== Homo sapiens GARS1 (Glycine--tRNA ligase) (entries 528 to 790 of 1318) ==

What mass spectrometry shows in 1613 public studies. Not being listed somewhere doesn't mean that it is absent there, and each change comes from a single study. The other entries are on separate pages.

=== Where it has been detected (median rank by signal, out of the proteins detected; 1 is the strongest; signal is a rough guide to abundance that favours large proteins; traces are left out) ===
- liver spheroids — no. 560 of 3700 (2 studies, 350 to 760)
- brainstem — no. 580 of 4000 (1 study)
- astrocytes (Homo sapiens with Human immunodeficiency virus 1 with Severe acute respiratory syndrome coronavirus 2) — no. 680 of 5600 (1 study)
- H292 cells — no. 380 of 1700 (1 study)
- induced regulatory T cells — no. 540 of 3500 (1 study)
- urothelial tumoroids — no. 570 of 3800 (1 study)
- CHP-212 cells — no. 410 of 1900 (1 study)
- CD4+CCR6+ T cells — no. 660 of 5000 (1 study)
- mature monocyte-derived dendritic cells (Homo sapiens with human herpesvirus 1) — no. 570 of 3800 (1 study)
- MNT-1 cells — no. 710 of 5800 (2 studies, 390 to 1000)
- glioblastoma tumor — no. 530 of 3100 (1 study)
- HSB-2 cells — no. 540 of 3300 (1 study)
- NCI-H292 cells — no. 420 of 2000 (1 study)
- acute myeloid leukemia cells — no. 620 of 4300 (1 study)
- OCI cells — no. 510 of 2900 (1 study)
- HEK293A cells — no. 630 of 4400 (1 study)
- HGEK-16 gingival keratinocytes (Homo sapiens with Aggregatibacter actinomycetemcomitans) — no. 550 of 3300 (1 study)
- brain organoids (Homo sapiens with Oropouche virus) — no. 700 of 5200 (1 study)
- neural progenitor cells — no. 610 of 4000 (6 studies, 480 to 1000)
- cerebral cortex — no. 660 of 4600 (6 studies, 470 to 1000)
- AGS cells — no. 710 of 5300 (3 studies, 630 to 790)
- ARPE-19 cells — no. 790 of 6600 (2 studies, 600 to 990)
- Caki-2 cells — no. 450 of 2100 (2 studies, 360 to 540)
- HD-MB03 cells — no. 650 of 4300 (2 studies, 430 to 870)
- neuroepithelial stem cells — no. 560 of 3200 (1 study)
- mature monocyte-derived dendritic cells (Homo sapiens with human herpesvirus 2) — no. 610 of 3800 (1 study)
- KYSE-270 cells — no. 900 of 8300 (1 study)
- HBEC3-KT cells — no. 680 of 4600 (1 study)
- oocytes — no. 440 of 1900 (1 study)
- dorsolateral prefrontal cortex — no. 530 of 2800 (1 study)
- OE33 cells — no. 680 of 4600 (2 studies, 560 to 800)
- cultured breast cell line — no. 840 of 6900 (1 study)
- monocyte-derived mature dendritic cells (Homo sapiens with Human alphaherpesvirus 2) — no. 630 of 3900 (1 study)
- exocrine pancreas parenchyma — no. 500 of 2500 (1 study)
- cerebellum — no. 620 of 3700 (5 studies, 280 to 980)
- monocyte-derived mature dendritic cells — no. 630 of 3900 (1 study)
- HMEC-1 cells — no. 590 of 3300 (1 study)
- iPSC-derived astrocytes — no. 840 of 6800 (4 studies, 460 to 1400)
- liver microtissues — no. 380 of 1300 (1 study)
- T-REx-293 cells — no. 870 of 7100 (2 studies, 550 to 1200)
- double-positive cells — no. 790 of 5800 (1 study)
- iPSC-derived midbrain progenitor cells — no. 850 of 6700 (1 study)
- peripheral blood mononuclear cells — no. 800 of 5900 (5 studies, 490 to 1400)
- monocyte-derived mature dendritic cells (Homo sapiens with Human alphaherpesvirus 1) — no. 650 of 3900 (1 study)
- SW1463 cells — no. 970 of 8600 (1 study)
- fibroblasts (Homo sapiens with Human betaherpesvirus 5) — no. 870 of 6900 (1 study)
- HGEK-16 gingival keratinocytes (Homo sapiens with Aggregatibacter aphrophilus) — no. 610 of 3300 (1 study)
- prostate cancer cells — no. 710 of 4500 (4 studies, 620 to 1000)
- SEM cells — no. 950 of 8100 (1 study)
- retina — no. 680 of 4100 (2 studies, 400 to 970)
- lung tumor — no. 740 of 4700 (5 studies, 430 to 1500)
- adipocytes — no. 660 of 3700 (2 studies, 370 to 940)
- iPSC-derived microglia — no. 740 of 4800 (4 studies, 490 to 1300)
- SKOV3-IP1 cells — no. 850 of 6300 (1 study)
- tumor interstitial fluid — no. 400 of 1400 (2 studies, 310 to 490)
- germinal vesicle oocytes — no. 840 of 6000 (1 study)
- KURAMOCHI cells — no. 780 of 5100 (1 study)
- microglia — no. 920 of 7200 (1 study)
- pluripotent stem cell-derived neurons — no. 690 of 4100 (1 study)
- CFPAC-1 cells — no. 510 of 2200 (2 studies, 490 to 520)
- amygdala — no. 450 of 1700 (1 study)
- MUTZ-3 cells — no. 700 of 4200 (1 study)
- synovial membrane — no. 910 of 7000 (1 study)
- sperm — no. 630 of 3300 (8 studies, middle half 470 to 660)
- MKN45 cells — no. 540 of 2400 (1 study)
- induced hepatocytes — no. 840 of 5900 (1 study)
- iPSC-derived dopaminergic neurons — no. 1000 of 8800 (1 study)
- tumor-associated macrophages — no. 750 of 4700 (2 studies, 360 to 1100)
- H1975 cells — no. 610 of 3000 (1 study)
- NBL-S cells — no. 690 of 3900 (1 study)
- SUP-T1 cells — no. 580 of 2700 (2 studies, 370 to 790)
- hippocampus — no. 720 of 4100 (4 studies, 520 to 920)
- neurons — no. 850 of 5800 (1 study)
- C-28/I2 cells — no. 690 of 3800 (1 study)
- carotid artery — no. 520 of 2200 (1 study)
- HEK293T cells (Homo sapiens with Human immunodeficiency virus 1) — no. 320 of 800 (1 study)
- 2-cell embryo — no. 880 of 6100 (1 study)
- LPS141 cells — no. 920 of 6600 (1 study)
- iPSC-derived neural stem cells (Homo sapiens with Dengue virus) — no. 440 of 1500 (1 study)
- iPSC-derived macrophages — no. 760 of 4500 (4 studies, 590 to 1100)
- iPSC-derived retinal pigment epithelium — no. 980 of 7600 (1 study)
- JHOC-5 cells — no. 940 of 6900 (2 studies, 640 to 1200)
- QBI-293 cells — no. 960 of 7000 (1 study)
- iPSC-derived neural stem cells — no. 440 of 1500 (1 study)
- granulosa cells — no. 730 of 4000 (4 studies, 480 to 1100)
- OV231 cells — no. 980 of 7200 (1 study)
- intestinal organoids — no. 400 of 1200 (2 studies, 260 to 550)
- trophoblast stem cells — no. 840 of 5200 (2 studies, 540 to 1100)
- pancreatic islets — no. 800 of 4700 (3 studies, 330 to 1100)
- C-33 A cells — no. 430 of 1400 (1 study)
- neural stem cell spheroids — no. 600 of 2600 (1 study)
- heart left ventricle — no. 870 of 5500 (3 studies, 610 to 1600)
- VCaP cells — no. 930 of 6300 (2 studies, 560 to 1300)
- metastatic tumor — no. 540 of 2100 (1 study)
- pancreatic stroma — no. 530 of 2000 (1 study)
- prefrontal cortex — no. 480 of 1600 (3 studies, 280 to 630)
- blastocyst — no. 900 of 5800 (1 study)
- BEAS-2B cells — no. 860 of 5100 (2 studies, 570 to 1200)
- HGEK-16 gingival keratinocytes (Homo sapiens with Aggregatibacter aphrophilus with Aggregatibacter actinomycetemcomitans) — no. 690 of 3300 (1 study)
- SK-OV-3 cells — no. 800 of 4400 (4 studies, 480 to 1200)
- right atrium — no. 870 of 5200 (2 studies, 770 to 970)
- 3D intestinal model — no. 400 of 1100 (1 study)
- colon — no. 800 of 4300 (8 studies, middle half 710 to 1100)
- bone marrow reticulocytes — no. 510 of 1700 (1 study)
- olfactory bulb — no. 680 of 3000 (2 studies, 630 to 730)
- pancreatic ductal adenocarcinoma cells — no. 470 of 1400 (1 study)
- A549-ACE2 cells (Homo sapiens with Severe acute respiratory syndrome-related coronavirus) — no. 940 of 5700 (1 study)
- alveolar type 2 epithelial cells — no. 640 of 2600 (1 study)
- temporal cortex — no. 870 of 4800 (2 studies, 740 to 1000)
- high-grade glioma — no. 740 of 3500 (2 studies, 700 to 780)
- Flp-In T-REx 293 cells — no. 1200 of 8300 (1 study)
- stratum corneum — no. 750 of 3500 (1 study)
- naive T cells — no. 930 of 5400 (1 study)
- HK-2 cells — no. 860 of 4600 (2 studies, 450 to 1300)
- skin — no. 750 of 3400 (11 studies, middle half 560 to 920)
- breast cell lines — no. 620 of 2300 (1 study)
- fibroblastic foci — no. 660 of 2700 (1 study)
- cardiac organoids — no. 930 of 5200 (2 studies, 870 to 980)
- substantia nigra — no. 730 of 3200 (4 studies, 320 to 890)
- MDA-MB-435 cells — no. 580 of 2000 (1 study)
- liver metastasis — no. 1100 of 7000 (1 study)
- esophagus — no. 760 of 3400 (5 studies, 420 to 1100)
- HGEK-16 gingival keratinocytes — no. 720 of 3100 (1 study)
- memory T cells — no. 970 of 5500 (1 study)
- Merkel cell carcinoma xenograft tumor (Homo sapiens with Mus musculus) — no. 1400 of 11000 (1 study)
- endometrial stromal cells — no. 470 of 1300 (1 study)
- monocyte-derived macrophages — no. 820 of 3900 (10 studies, middle half 540 to 1100)
- LX-2 cells — no. 1100 of 7300 (2 studies, 700 to 1600)
- left atrium — no. 960 of 5300 (1 study)
- MCF7-TR cells — no. 470 of 1300 (1 study)
- colon mucosa — no. 810 of 3700 (4 studies, 790 to 940)
- chronic lymphocytic leukemia cells — no. 820 of 3800 (3 studies, 590 to 1000)
- intestinal organoid monolayers (Homo sapiens with microbial community) — no. 1100 of 6300 (1 study)
- iPSC-derived neural stem cells (Homo sapiens with Zika virus) — no. 520 of 1500 (1 study)
- skin-derived mast cells — no. 860 of 4100 (1 study)
- HSC-6 cells — no. 770 of 3200 (1 study)
- CD8+ T cells — no. 660 of 2400 (4 studies, 360 to 930)
- colon organoids — no. 790 of 3300 (3 studies, 220 to 1100)
- regulatory T cells — no. 760 of 3100 (1 study)
- OVCAR-3 cells — no. 1200 of 7300 (3 studies, 630 to 1700)
- colorectal adenoma — no. 980 of 5200 (2 studies, 910 to 1100)
- sonicate fluid — no. 720 of 2700 (1 study)
- menstrual blood-derived mesenchymal stem cells — no. 490 of 1300 (1 study)
- skin dermal-epidermal junction — no. 420 of 920 (1 study)
- mobilized peripheral blood CD34+ cells — no. 1300 of 8300 (1 study)
- conventional CD4+ T cells — no. 750 of 3000 (1 study)
- bone marrow leukemic blasts — no. 640 of 2200 (1 study)
- brain — no. 960 of 4700 (5 studies, 440 to 1200)
- HCT-15 cells — no. 1100 of 5900 (2 studies, 520 to 1700)
- peripheral blood leukemia cells — no. 1100 of 5600 (3 studies, 1000 to 1100)
- AML cells — no. 1100 of 5800 (4 studies, 78 to 2200)
- kidney cortex — no. 970 of 4600 (2 studies, 760 to 1200)
- Burkitt lymphoma tumor — no. 990 of 4900 (1 study)
- CD34+ bone marrow cells — no. 910 of 4100 (1 study)
- thyroid gland — no. 920 of 4100 (2 studies, 600 to 1200)
- frontal cortex — no. 850 of 3500 (6 studies, 260 to 1100)
- monocytes (Homo sapiens with Zika virus) — no. 770 of 2800 (1 study)
- hepatocyte spheroids — no. 820 of 3200 (3 studies, 690 to 1100)
- QH cells — no. 860 of 3500 (1 study)
- vertebra — no. 1100 of 5700 (1 study)
- nasal mucosa — no. 920 of 4000 (1 study)
- CD8+ T cell clones — no. 780 of 2800 (1 study)
- leukemic stem/progenitor cells — no. 1300 of 7800 (1 study)
- lung — no. 850 of 3400 (9 studies, middle half 760 to 1400)
- SU-DIPGXIII cells — no. 750 of 2600 (1 study)
- LGG275 astrocytoma cells — no. 1100 of 5300 (1 study)
- endometrium — no. 920 of 4000 (1 study)
- vertebra bone marrow — no. 1100 of 5400 (1 study)
- sputum — no. 700 of 2200 (2 studies, 630 to 770)
- macrophages — no. 890 of 3600 (2 studies, 870 to 910)
- mitral valve — no. 810 of 3000 (1 study)
- pancreatic ductal adenocarcinoma xenograft (Homo sapiens with Mus musculus) — no. 790 of 2800 (1 study)
- cerebral thrombus — no. 350 of 530 (1 study)
- EGI-1 cells — no. 1200 of 5800 (1 study)
- cerebellar cortex — no. 520 of 1100 (2 studies, 500 to 540)
- monocyte-derived dendritic cells — no. 710 of 2100 (1 study)
- CD3+ T cells — no. 860 of 3100 (1 study)
- spinal cord — no. 440 of 820 (1 study)
- ocular surface — no. 620 of 1600 (1 study)
- CHLA-266 cells — no. 820 of 2700 (1 study)
- breast tumor — no. 950 of 3700 (8 studies, middle half 670 to 1600)
- N/TERT-1 keratinocytes — no. 1300 of 6900 (1 study)
- differentiated SH-SY5Y cells — no. 580 of 1300 (1 study)
- sensorimotor cortex — no. 910 of 3200 (1 study)
- peripheral blood AML blasts — no. 1200 of 5500 (1 study)
- colon goblet cells — no. 1300 of 6800 (1 study)
- Huh7 cells (Homo sapiens with Zika virus) — no. 690 of 1800 (1 study)
- blood neutrophils — no. 1000 of 3900 (8 studies, middle half 920 to 1300)
- pelvis — no. 1200 of 5400 (1 study)
- MDA-MB-436 cells — no. 660 of 1600 (1 study)
- teratoma — no. 960 of 3400 (1 study)
- carotid atherosclerotic plaque — no. 900 of 3000 (2 studies, 850 to 950)
- white matter — no. 830 of 2600 (5 studies, 440 to 1100)
- placenta — no. 750 of 2100 (2 studies, 470 to 1000)
- RT-112 cells — no. 840 of 2600 (2 studies, 640 to 1000)
- maternal-fetal contact region — no. 580 of 1200 (1 study)
- cardiac microtissue — no. 960 of 3300 (1 study)
- primary hepatocytes — no. 1200 of 4900 (3 studies, 1100 to 1200)
- subplate — no. 480 of 830 (1 study)
- pelvis bone marrow — no. 1200 of 5500 (1 study)
- middle temporal gyrus — no. 960 of 3200 (1 study)
- medulla-derived Silk-Ovarioids — no. 410 of 580 (1 study)
- temporal lobe — no. 1000 of 3800 (1 study)
- oral squamous cell carcinoma — no. 1200 of 4600 (1 study)
- bronchoalveolar lavage fluid — no. 970 of 3200 (2 studies, 860 to 1100)
- tear fluid — no. 890 of 2700 (6 studies, 610 to 1100)
- dorsal subventricular zone — no. 480 of 770 (1 study)
- jejunal mucosa — no. 1400 of 6400 (1 study)
- thymus — no. 960 of 3100 (1 study)
- olfactory mucosa — no. 1000 of 3300 (1 study)
- adrenal gland — no. 1400 of 6300 (3 studies, 1100 to 2800)
- HEK293T cells (Homo sapiens with Human immunodeficiency virus 2) — no. 500 of 820 (1 study)
- D283 Med cells — no. 1700 of 9600 (1 study)
- EBC-1 cells — no. 1300 of 5000 (2 studies, 1100 to 1400)
- dentate gyrus — no. 1300 of 4900 (1 study)
- 3D intestinal model (Homo sapiens with Entamoeba histolytica) — no. 630 of 1200 (1 study)
- AML blasts — no. 1400 of 5800 (2 studies, 1300 to 1500)
- monocytes — no. 970 of 2900 (4 studies, 760 to 1400)
- rectal cancer — no. 1100 of 4000 (1 study)
- uterine fluid — no. 900 of 2400 (1 study)
- endometrial organoids — no. 590 of 1100 (1 study)
- oral squamous cell carcinoma tissue — no. 750 of 1700 (1 study)
- transplanted colon organoids — no. 1300 of 4700 (1 study)
- Huh7 cells (Homo sapiens with Poliovirus) — no. 780 of 1800 (1 study)
- medulla oblongata — no. 1000 of 2900 (1 study)
- NUGC-4 cells — no. 900 of 2300 (1 study)
- intermediate monocytes — no. 1200 of 4100 (1 study)
- gingival epithelial cells — no. 630 of 1100 (1 study)
- occipital cortex — no. 1200 of 3800 (1 study)
- 1411H cells — no. 860 of 2100 (1 study)
- B cells — no. 1000 of 2900 (3 studies, 910 to 1100)
- peripheral blood leukocytes — no. 1200 of 4100 (1 study)
- jejunal enterocytes — no. 1500 of 6200 (1 study)
- lung adenocarcinoma cells — no. 1600 of 7100 (2 studies, 1400 to 1800)
- thrombus — no. 670 of 1200 (1 study)
- liver — no. 1300 of 4700 (21 studies, middle half 1200 to 1400)
- HCC38 cells — no. 600 of 960 (1 study)
- HepaRG cells — no. 910 of 2200 (3 studies, 420 to 920)
- skull — no. 1300 of 4200 (2 studies, 1100 to 1400)
- H1944 cells — no. 1000 of 2700 (1 study)
- breast — no. 1500 of 5900 (3 studies, 730 to 1800)
- iris — no. 1000 of 2800 (1 study)
- differentiated neurons — no. 1100 of 3200 (1 study)
- urinary bladder — no. 1100 of 3100 (2 studies, 700 to 1500)
- skeletal muscle fibers — no. 980 of 2400 (3 studies, 800 to 1600)
- parietal cortex — no. 1200 of 3700 (1 study)
- ascending colon — no. 950 of 2300 (1 study)
- glomerulus — no. 1100 of 2900 (2 studies, 980 to 1200)
- striatum — no. 580 of 840 (1 study)
- subcutaneous adipose tissue — no. 1100 of 3100 (4 studies, 770 to 1600)
- Huh7 cells (Homo sapiens with Dengue virus) — no. 860 of 1800 (1 study)
- esophageal epithelium — no. 1000 of 2500 (1 study)
- motor cortex — no. 1100 of 3000 (1 study)
- umbilical cord blood — no. 950 of 2200 (1 study)
- thyroid — no. 900 of 1900 (3 studies, 48 to 1200)
- neutrophils — no. 1100 of 2900 (5 studies, 440 to 1600)
- intervertebral disc (Homo sapiens with Mycobacterium tuberculosis) — no. 760 of 1400 (1 study)
- cerebellar white matter — no. 610 of 890 (1 study)
- BPH1 cells — no. 820 of 1600 (1 study)
- tonsil — no. 1200 of 3600 (2 studies, 620 to 1900)
- heart — no. 1200 of 3500 (4 studies, 940 to 1600)
- kidney — no. 1200 of 3600 (6 studies, 890 to 1800)
- SCC-25 cells — no. 1200 of 3300 (1 study)